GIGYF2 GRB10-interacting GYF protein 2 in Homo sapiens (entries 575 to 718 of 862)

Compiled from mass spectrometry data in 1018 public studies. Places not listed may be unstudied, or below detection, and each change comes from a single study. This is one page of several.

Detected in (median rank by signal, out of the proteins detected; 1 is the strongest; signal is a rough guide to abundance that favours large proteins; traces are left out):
  143B cells | #2700 of 4500 (1 study)
  mature monocyte-derived dendritic cells (Homo sapiens with human herpesvirus 1) | #2500 of 3800 (1 study)
  colon | #2800 of 4800 (3 studies, 2100 to 3400)
  pancreatic cancer cell lines | #2400 of 3500 (1 study)
  HFF cells infected with parasites (Toxoplasma gondii with Homo sapiens) | #2600 of 4000 (1 study)
  iPSC-derived dopaminergic neurons | #3900 of 8800 (1 study)
  sperm | #3000 of 5000 (1 study)
  diffuse intrinsic pontine glioma cells | #2600 of 3800 (1 study)
  MNT-1 cells | #3200 of 5800 (2 studies, 2200 to 4300)
  MDA-MB-415 cells | #2700 of 4000 (1 study)
  patient-derived tumoroids | #3500 of 6600 (1 study)
  induced hepatocytes | #3300 of 5900 (1 study)
  lung microvascular endothelial cells | #2900 of 4600 (1 study)
  monocyte-derived mature dendritic cells (Homo sapiens with Human alphaherpesvirus 1) | #2700 of 3900 (1 study)
  leukemic stem/progenitor cells | #3900 of 7800 (1 study)
  OVSAHO cells | #3100 of 5000 (1 study)
  iPSC-derived midbrain progenitor cells | #3600 of 6700 (1 study)
  colorectal adenoma | #3200 of 5200 (2 studies, 3200 to 3300)
  ES-2 cells | #3100 of 4800 (1 study)
  mobilized peripheral blood CD34+ cells | #4100 of 8300 (1 study)
  tonsil | #3200 of 5000 (1 study)
  brain organoids (Homo sapiens with Oropouche virus) | #3300 of 5200 (1 study)
  acute myeloid leukemia cells | #3000 of 4300 (1 study)
  memory T cells | #3400 of 5500 (1 study)
  dentate gyrus | #3200 of 4900 (1 study)
  LGG275 astrocytoma cells | #3400 of 5300 (1 study)
  naive T cells | #3400 of 5400 (1 study)
  iPSC-derived midbrain dopaminergic neurons | #3900 of 6800 (2 studies, 3000 to 4700)
  MDA-MB-231-LM2 cells | #3600 of 5600 (1 study)
  myotubes | #3300 of 4800 (1 study)
  liver | #3800 of 6000 (3 studies, 3600 to 4000)
  lung adenocarcinoma cells | #4200 of 7100 (2 studies, 3700 to 4600)
  skin organoid epidermis | #4200 of 7100 (1 study)
  interventricular septum | #3700 of 5400 (1 study)
  jejunal enteroids | #4300 of 6700 (1 study)
  OV81.2 cells | #4500 of 7200 (1 study)
  placenta barrier model | #4500 of 7000 (1 study)
  hippocampal graft (Homo sapiens with Mus musculus) | #4900 of 7600 (1 study)

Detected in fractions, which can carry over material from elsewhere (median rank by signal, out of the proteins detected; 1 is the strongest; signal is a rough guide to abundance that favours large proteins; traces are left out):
  T128 cells, cell surface | #230 of 2800 (1 study)
  fibroblasts, organelles (Homo sapiens with Murine respirovirus) | #370 of 6700 (1 study)
  fibroblasts, organelles | #420 of 6700 (1 study)
  Huh7 cells, cytoplasm | #440 of 5700 (1 study)
  pancreatic stellate cells, cell surface | #330 of 1800 (1 study)
  HEK293T cells, lysosomes | #470 of 2700 (1 study)
  HEK293F cells, sucrose cushion pellet | #410 of 2000 (1 study)
  U2OS cells, microtubule-enriched residue | #620 of 2800 (1 study)
  fibroblasts, nucleus (Homo sapiens with Murine respirovirus) | #960 of 6600 (1 study)
  fibroblasts, nucleus | #980 of 6600 (1 study)
  Huh7 cells, nucleus | #920 of 4200 (1 study)
  K562 cells, NP-40-soluble fraction | #1100 of 5400 (1 study)
  brain microvascular endothelial cells, extracellular vesicles | #810 of 2900 (1 study)
  fibroblasts, cytosol | #1200 of 6100 (1 study)
  rhabdomyosarcoma cells, membranes | #1100 of 4500 (1 study)
  fibroblasts, cytosol (Homo sapiens with Murine respirovirus) | #1300 of 5900 (1 study)
  HBEC34-KT cells, culture medium | #1200 of 5000 (1 study)
  foreskin fibroblasts, cytoplasm | #1600 of 5900 (1 study)
  naive pluripotent stem cells, chromatin | #1700 of 5600 (1 study)

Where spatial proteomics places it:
  nucleus | U2OS cells, NCI-H1568 cells, NCI-H1975 cells, NCI-H2009 cells, NCI-H727 cells
  nucleosol | HCC827 cells, MCF7 cells, NCI-H322 cells

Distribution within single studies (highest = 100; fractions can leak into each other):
  liver sinusoidal endothelial cells 100, hepatic stellate cells 95, hepatocytes 82, Kupffer cells 20
  Mono-Mac-6 cells 100, KG-1a cells 99, MM6 cells 99, SET-2 cells 96, down to ME-1 cells 36
  MIA PaCa-2 cells 100, PANC-1 cells 91, SW1990 cells 62, HPAC cells 57, down to AsPC-1 cells 51
  fractions of neural stem cells: cytosol 100, whole 97, nucleus 50

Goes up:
  human A1847 ovarian cancer cells; dBET6-resistant vs parental: 1.7× (n=4)
  primary B cells isolated from human peripheral blood and cultured; EBV infection (2 days) vs uninfected: 1.9× (n=3)
  primary B cells isolated from human peripheral blood and cultured; EBV infection (4 days) vs uninfected: 1.9× (n=3)
  primary B cells isolated from human peripheral blood and cultured; EBV infection (7 days) vs uninfected: 1.8× (n=3)
  primary B cells isolated from human peripheral blood and cultured; EBV infection (14 days) vs uninfected: 1.8× (n=3)
  primary B cells isolated from human peripheral blood and cultured; EBV infection (28 days) vs uninfected: 1.6× (n=3)
  engineered cardiac microtissues from human embryonic stem cell-derived cardiomyocytes and fibroblasts; hESC-macrophage engraftment vs no macrophages, day 3: 2× (n=7)
  primary chronic lymphocytic leukemia B cells from peripheral blood of patients, cultured ex vivo; 96 h after BCR stimulation vs before stimulation: 1.7× (n=6)
  colon tissue from colorectal cancer patients; colorectal cancer tumor vs adjacent normal tissue: 1.9× (n=45)
  colorectal carcinoma tissue vs colorectal adenoma tissue; colorectal cancer vs adenoma: 4.2× (n=30)
  frontal cortex tissue homogenates from human donors; cerebral amyloid angiopathy vs non-demented controls (Braak 0-3): 1.8× (n=5)
  urea-soluble insoluble fraction of human HEK293 cells transfected with huntingtin exon 1 constructs; Httex1 72Q vs Httex1 16Q: 11× (n=3)
  urea-soluble insoluble fraction of human HEK293 cells transfected with huntingtin exon 1 constructs; Httex1 72Q-GFP vs GFP alone: 10× (n=3)
  human HEK293T cells; POMGNT1 knockout vs wild type: 1.8× (n=5)
  liver tissue from patients with hepatocellular carcinoma; hepatocellular carcinoma tumor vs adjacent non-tumor tissue: 1.8× (n=124)
  monocyte-derived myeloid cells from healthy human blood donors vs monocytes from healthy human blood donors; M1 macrophages vs monocytes: 2.3× (n=3)
  monocyte-derived myeloid cells from healthy human blood donors vs monocytes from healthy human blood donors; M2 macrophages vs monocytes: 2.2× (n=3)
  human MO3.13 oligodendroglial cell line; PMA (96 h) vs untreated: 1.5× (n=3)
  human RD embryonal rhabdomyosarcoma cells; STAU1 knockdown vs control: 1.6× (n=3)
  human induced pluripotent stem cell-derived retinal pigment epithelium monolayers; 48 h after enzymatic dissociation vs undissociated monolayer: 1.3× (n=3)
  human SH-SY5Y neuroblastoma cells; retinoic acid (7 days) vs vehicle: 12× (n=3)
  culture supernatant of human THP-1 cells; TNF plus cycloheximide (24 h) vs before treatment: 2.8× (n=4)

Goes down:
  human A549 lung carcinoma cells (lysate); actinomycin D + nutlin-3a vs untreated: 3.3× (n=3)
  human A549 lung adenocarcinoma cells pre-treated with interferon alpha; RTCB knockout vs non-targeting control, both pre-treated with interferon alpha: 1.5× (n=4)
  brain organoids derived from human induced pluripotent stem cells; prototypic OROV BeAn infection vs mock: 2.2× (n=3)
  brain organoids derived from human induced pluripotent stem cells; novel reassortant OROV infection vs mock: 2× (n=3)
  10-week cortical organoids differentiated from human induced pluripotent stem cells vs human induced pluripotent stem cells (UCLiOO017-A-1 line); cortical organoids (IDMA medium) vs undifferentiated iPSCs: 7.3× (n=3)
  10-week cortical organoids differentiated from human induced pluripotent stem cells vs human induced pluripotent stem cells (UCLiOO017-A-1 line); cortical organoids (BrainPhys medium) vs undifferentiated iPSCs: 11× (n=3)
  normal human dermal fibroblasts cultured in vitro; conversion into adipocyte-like cells vs non-converted fibroblasts: 1.7× (n=6)
  embryoid bodies differentiated from human H9 embryonic stem cells vs human H9 embryonic stem cells; embryoid body differentiation vs undifferentiated stem cells: 1.3× (n=3)
  embryoid bodies differentiated from human HS980 embryonic stem cells vs human HS980 embryonic stem cells; embryoid body differentiation vs undifferentiated stem cells: 1.3× (n=3)
  microdissected parenchymal regions of pancreas from pancreatic ductal adenocarcinoma patients; neoplastic parenchyma vs histologically healthy acinar parenchyma: 1.9× (n=9)
  human HEK293 wild-type cells; hypoxia (1% O2, 1 week) vs normoxia (21% O2): 1.5× (n=3)
  human HEK293T cells; cysteine-free medium vs complete medium (24 h): 1.7× (n=4)
  human induced pluripotent stem cells undergoing hepatogenic differentiation; day 12 of hepatogenic differentiation vs day 0 undifferentiated: 2× (n=4)
  human induced pluripotent stem cells undergoing hepatogenic differentiation; day 12 of HC3X differentiation vs day 0 undifferentiated: 2.7× (n=4)
  human induced pluripotent stem cells undergoing hepatogenic differentiation; day 20 of HC3X differentiation vs day 0 undifferentiated: 2.8× (n=4)
  human HMC3 microglial cells; Torin2 (24 h) vs DMSO: 1.8× (n=3)
  human imBMEP-A immortalized bone marrow erythroid progenitor cells; day 7 vs day 0 of differentiation: 7.3× (n=8)
  induced hepatocytes differentiated from human iPSCs in culture vs human induced pluripotent stem cells; induced hepatocytes vs iPSCs, both control: 1.7× (n=5)
  human hiPSC-derived Ngn2-induced neurons vs human hiPSCs; Ngn2-induced neurons (18 days) vs hiPSCs: 2.1× (n=2)
  H9 human embryonic stem cells differentiating into induced neurons by NGN2 induction; day 4 vs day 0 of neuronal differentiation: 1.4× (n=2)
  H9 human embryonic stem cells differentiating into induced neurons by NGN2 induction; day 6 vs day 0 of neuronal differentiation: 1.6× (n=2)
  H9 human embryonic stem cells differentiating into induced neurons by NGN2 induction; day 8 vs day 0 of neuronal differentiation: 1.3× (n=2)
  H9 human embryonic stem cells differentiating into induced neurons by NGN2 induction; day 10 vs day 0 of neuronal differentiation: 1.4× (n=2)
  H9 human embryonic stem cells differentiating into induced neurons by NGN2 induction; day 12 vs day 0 of neuronal differentiation: 1.8× (n=2)
  human iPSC-derived NGN2-induced glial-free excitatory neurons (igNeurons) differentiated from iPSCs; 9 days of differentiation vs undifferentiated iPSCs: 3.2× (n=3)
  human iPSC-derived NGN2-induced glial-free excitatory neurons (igNeurons) differentiated from iPSCs; day 40 neurons vs undifferentiated iPSCs: 3× (n=3)
  human iPSC-derived cells carrying doxycycline-inducible NGN2, cultured feeder-free; day 7 of neuronal induction vs undifferentiated iPSCs: 2× (n=3)
  human iPSC-derived cells carrying doxycycline-inducible NGN2, cultured feeder-free; day 14 of neuronal induction vs undifferentiated iPSCs: 2.1× (n=3)
  human iPSC-derived cardiomyocytes; day 60 vs day 5 of maturation, cTnC D65A mutant: 4.2× (n=3)
  human induced pluripotent stem cells differentiated into keratinocytes in culture; day 17 of differentiation vs day 0: 1.6× (n=5)
  human KOLF2.1J iPSCs differentiated into neurons in culture; day 7 of neuronal differentiation vs undifferentiated iPSCs: 3.4× (n=5)
  human KOLF2.1J iPSCs differentiated into neurons in culture; day 10 of neuronal differentiation vs undifferentiated iPSCs: 2.9× (n=5)
  human KOLF2.1J iPSCs differentiated into neurons in culture; day 14 of neuronal differentiation vs undifferentiated iPSCs: 3.3× (n=5)
  human KOLF2.1J iPSCs differentiated into neurons in culture; day 21 of neuronal differentiation vs undifferentiated iPSCs: 3.1× (n=5)
  human KOLF2.1J iPSCs differentiated into neurons in culture; day 28 of neuronal differentiation vs undifferentiated iPSCs: 3.5× (n=5)
  human NGN3-inducible iPSC-derived neurons (NGN3m line) differentiated in culture; day 5 vs day 0 of doxycycline-induced NGN3 differentiation: 1.6× (n=3)
  human Ff-I01 iPSCs differentiated into hepatocyte-like cells in 2D culture; day 13 of differentiation vs day 0 iPSCs: 1.5× (n=3)
  human Ff-I01 iPSCs differentiated into hepatocyte-like cells in 2D culture; day 17 of differentiation vs day 0 iPSCs: 2.2× (n=2)
  human Ff-I01 iPSCs differentiated into hepatocyte-like cells in 2D culture; day 21 of differentiation vs day 0 iPSCs: 1.6× (n=3)
  human jejunal enteroids derived from adult stem cells; apical-out suspension culture vs Matrigel culture, both in differentiation medium for 6 days: 12× (n=4)
  human LUHMES cells differentiated towards neurons in culture; day 15 of differentiation vs day 0, wild type: 1.7× (n=3)
  human MDA-MB-231 breast cancer cells; palbociclib (7 days) vs DMSO, in serum-containing medium: 1.3× (n=2)
  serum-free culture medium of human MDA-MB-231 breast cancer cells; palbociclib (7 days) vs DMSO: 1.5× (n=3)
  human MDA-MB-231 breast cancer cells; actinomycin D (18 h) vs untreated: 1.6× (n=5)
  human MOLM-14 acute myeloid leukemia cells; 100 nM crenolanib vs DMSO control: 1.4× (n=3)
  human PaTu-8902 pancreatic cancer cells; 500 nM brequinar (7 days) vs DMSO: 1.5× (n=3)
  human PaTu-8902 pancreatic cancer cells; 5 uM brequinar (7 days) vs DMSO: 1.6× (n=3)
  human ReNcell neural stem cells differentiated into neurons; day 3 vs day 0 of neuronal induction, 2D culture: 1.5× (n=2)
  human ReNcell neural stem cells differentiated into neurons; day 8 vs day 0 of neuronal induction, 2D culture: 1.6× (n=2)
  human ReNcell neural stem cells differentiated into neurons; day 18 vs day 0 of neuronal induction, 2D culture: 1.8× (n=2)
  human ReNcell neural stem cells differentiated into neurons; day 8 vs day 0 of neuronal induction, 3D culture: 1.4× (n=2)
  human ReNcell neural stem cells differentiated into neurons; day 18 vs day 0 of neuronal induction, 3D culture: 1.6× (n=2)
  in vitro differentiated human SGBS adipocytes; 10 µM TBBPA vs DMSO (8 days): 1.5× (n=4)
  human SH-SY5Y neuroblastoma cells; differentiated vs undifferentiated, wild type: 1.6× (n=3)
  human SH-SY5Y neuroblastoma cells; retinoic acid then retinoic acid plus TPA in 10% FBS for 6 days vs undifferentiated: 2× (n=3)
  human SH-SY5Y neuroblastoma cells; retinoic acid in 3% FBS for 6 days vs undifferentiated: 1.6× (n=3)
  human SH-SY5Y neuroblastoma cells; retinoic acid then retinoic acid plus TPA in 3% FBS for 6 days vs undifferentiated: 1.6× (n=3)
  human SKOV3 ovarian cancer cells; PIK3R2 siRNA vs nonspecific siRNA: 1.5× (n=3)
  patient-derived SU-DIPGXIII diffuse midline glioma cells; FB23-2 (8 µM, 24 h) vs DMSO: 1.5× (n=3)